== Pseudomonas aeruginosa PA14_51980 Arsenate reductase [A0A0H2Z6A9] ==

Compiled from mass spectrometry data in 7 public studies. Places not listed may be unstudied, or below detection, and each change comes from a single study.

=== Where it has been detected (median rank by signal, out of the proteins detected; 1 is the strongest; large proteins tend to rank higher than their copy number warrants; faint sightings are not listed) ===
• cultured cells	#700 of 2400 (6 studies, 410 to 1100)

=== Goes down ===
• Pseudomonas aeruginosa PA14 liquid cultures; 3 h vs 1 h of growth: 2.3x (n=4)
• Pseudomonas aeruginosa PA14 liquid cultures; 6 h vs 1 h of growth: 2x (n=4)
• Pseudomonas aeruginosa PA14 liquid cultures; 10 h vs 1 h of growth: 1.8x (n=4)